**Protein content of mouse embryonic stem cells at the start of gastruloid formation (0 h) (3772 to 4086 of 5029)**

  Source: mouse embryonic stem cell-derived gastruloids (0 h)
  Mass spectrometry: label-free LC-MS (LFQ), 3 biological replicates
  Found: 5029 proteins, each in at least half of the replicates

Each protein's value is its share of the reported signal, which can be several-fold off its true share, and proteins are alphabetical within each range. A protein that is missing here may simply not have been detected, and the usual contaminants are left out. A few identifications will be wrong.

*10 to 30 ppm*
  Cripto
  Dazl
  Dnajc24
  Dyrk1a
  Elp6
  Gadd45gip1
  Glmn
  Gm2a
  Pacsin3
  Sparc
  Tmed5
  Zfp217

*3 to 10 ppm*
  5730455P16Rik
  A430005L14Rik
  Acad10
  Acss2
  Actr5
  Ado
  Agpat2
  Agpat4
  Akap10
  Akap9
  Akirin2
  Aldh1l1
  Alg3
  Alg5
  Ankzf1
  Ap3s1
  Appbp2
  Araf
  Arfgap1
  Arfgef1
  Arid3a
  Arid4a
  Arl8b
  Ascc2
  Atad2b
  Atg4b
  Aurkc
  B4galt5
  Babam1
  Bak1
  Birc5
  Bles03
  Brat1
  Brk1
  Bud13
  C2cd5
  Casc3
  Cask
  Cbfb
  Ccdc88a
  Ccnb2
  Cdc37l1
  Cdc45
  Cdca2
  Cdkn2aipnl
  Cep43
  Cers2
  Chchd5
  Chmp6
  Chmp7
  Cks2
  Clk3
  Cnot7
  Cog6
  Cog8
  Commd10
  Commd3
  Cpd
  Crebbp
  Cttnbp2nl
  Cxxc1
  Cybc1
  Dctn5
  Dcun1d1
  Dda1
  Ddhd2
  Ddx55
  Dennd4c
  Deptor
  Diablo
  Dis3l2
  Dpysl5
  DSCC1
  Dsp
  Ecsit
  Ect2
  Edrf1
  Ehmt2
  Eif1ad
  Eif2ak2
  Eif4g3
  Ell
  Ensa
  Epdr1
  Epha4
  Erg28
  Exoc5
  Eya3
  Fam25a
  Fbxl20
  Fcho2
  Fhl3
  Fibp
  Flad1
  Fthl17e
  Fxyd6
  Gabarapl2/Gabarapl1
  Gatd1
  Gca
  Ggct
  Ggps1
  Gmds
  Gne
  Gpatch11
  Gtf2h1
  Gusb
  H2-K1
  Hars2
  Haus1
  Hck
  Hip1r
  Hsd17b14
  Hspa13
  Hus1
  Ifrd1
  Inpp5d
  Inppl1
  Katna1
  Kctd5
  Kifc1
  Kin
  Kyat3
  Lefty1/Lefty2
  Lin28b
  Lmf2
  Lmo7
  Lnpk
  Maea
  Maged2
  Man2a1
  Mapk8
  Mcm10
  Mcrip1
  Mecp2
  Med14
  Med18
  Med19
  Med27
  Men1
  Mepce
  Mest
  Mettl6
  Mien1
  Mink1
  Mmtag2
  Mnd1
  Mpg
  Mrgbp
  Mrps12
  Msantd2
  Msi1
  Mtmr12
  Mtpap
  Mtrr
  Mvk
  Myl1/Myl3
  Myo10
  Myo9b
  N4bp2
  Nagk
  Ncoa3
  Ndufaf7
  Ndufv3
  Nefh
  Nme3
  Nr0b1
  Nrm
  Nsmce1
  Nt5dc1
  Nubpl
  Nucb2
  Nudt14
  Obsl1
  Papolg
  Papss1
  Pask
  Patz1
  Pcbp4
  Pde12
  Pdlim4
  Pdxp
  Pex13
  Pex16
  Pgap1
  Phf10
  Pi4k2a
  Pigu
  Pip4p1
  Plekha5
  Plekhf1
  Pmm2
  Podxl
  Polr3d
  Polr3g
  Pop7
  Ppfibp1
  Ppp6r1
  Prcp
  Prrc1
  Ptgr2
  Ptp4a2
  Ptpdc1
  Ptrhd1
  Pxn
  Qprt
  Qrsl1
  Rabepk
  Rabggtb
  Ranbp10
  Rangrf
  Raph1
  Rbm33
  Rbms2
  Rcn2
  Relch
  Rfk
  Rfx1
  Rfx2
  Rhox5
  Ric8a
  Rigi
  Rnf126
  Rp2
  Rpp25
  Rps6kb1
  S2bpcox16
  Samd4b
  Scamp1
  Scamp2
  Scyl1
  Sdf4
  Sec61a2
  Selenoh
  Septin10
  Setx
  Sgf29
  Sh3bgrl
  Sh3glb2
  Sil1
  Sipa1l2
  Sirt2
  Slc12a2
  Slc12a4
  Slc1a4
  Slc31a1
  Slc39a10
  Slc39a4
  Slc6a6
  Smg9
  Snip1
  Snx4
  Spag9
  Spg21
  Sqle
  Src
  Ssr3
  Stk4
  Sun2
  Synrg
  Syvn1
  Taf2
  Taf4
  Tbc1d10a
  Tbcel
  Tbx3
  Tdrd12
  Tex14
  Timm8b
  Tmed1
  Tonsl
  Tpd52l1
  Tpm2
  Trp53i11
  Tsen54
  Tssc4
  Ubac2
  Ube2a
  Ube2e2
  Ube2h
  Ubl5
  Ubp1
  Uqcc1
  Usp11
  Usp3
  Vamp7
  Vars2
  Vma22
  Vps18
  Vps26c
  Vrk2
  Wdr55
  Wipf2
  Wiz
  Xpnpep3
  Xrn1
  Yju2
  Ythdc2
  Zfand6
  Zfp809
  Znf24
  Znf532
  Znf655
  Znhit3